Title: B3gnt2, Hexosyltransferase in Rattus norvegicus [D3ZEF9]

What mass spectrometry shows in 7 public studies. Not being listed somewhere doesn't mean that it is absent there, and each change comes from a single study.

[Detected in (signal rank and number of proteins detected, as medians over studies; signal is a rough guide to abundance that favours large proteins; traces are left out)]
  cerebrospinal fluid; no. 510 of 990 (1 study)
  urine; no. 890 of 1900 (1 study)
  cultured neuronal cells; no. 3700 of 6300 (1 study)
  neurointermediate lobe of pituitary; no. 5300 of 7800 (1 study)

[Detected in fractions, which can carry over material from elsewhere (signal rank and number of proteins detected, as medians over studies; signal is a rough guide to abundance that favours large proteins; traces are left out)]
  cultured neuronal cells, culture medium; no. 140 of 2900 (1 study)

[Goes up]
  3 h after oleic acid vs before treatment — lung tissue of rats — 2.7-fold (n=3)
  6 h after oleic acid vs before treatment — lung tissue of rats — 2.1-fold (n=3)
  24 h after oleic acid vs before treatment — lung tissue of rats — 1.6-fold (n=3)

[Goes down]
  1 day of differentiation vs undifferentiated myoblasts — membrane-enriched fraction of rat L6 myoblast cell line differentiated into myotubes — 1.8-fold (n=3)
  3 days of differentiation vs undifferentiated myoblasts — membrane-enriched fraction of rat L6 myoblast cell line differentiated into myotubes — 2.5-fold (n=3)
  7-day myotubes vs undifferentiated myoblasts — membrane-enriched fraction of rat L6 myoblast cell line differentiated into myotubes — 3.6-fold (n=3)
  iE-DAP (24 h) vs untreated — rat alveolar macrophage NR8383 cells — 1.5-fold (n=4)